# LOC100283777 (S1 motif domain-containing protein), Zea mays [A0A804UJZ5]

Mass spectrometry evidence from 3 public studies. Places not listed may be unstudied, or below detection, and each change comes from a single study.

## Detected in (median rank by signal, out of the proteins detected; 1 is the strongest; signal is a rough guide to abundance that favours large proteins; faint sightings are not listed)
• leaf	rank 200 of 1500 (3 studies, 190 to 760)

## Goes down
• leaves of popcorn maize seedlings of the osmotic-tolerant inbred line 1824-2; PEG osmotic stress vs control in tolerant line: 2.9x (n=3)
• leaves of popcorn maize seedlings of the osmotic-sensitive inbred line 1877-3; PEG osmotic stress vs control in sensitive line: 7.6x (n=3)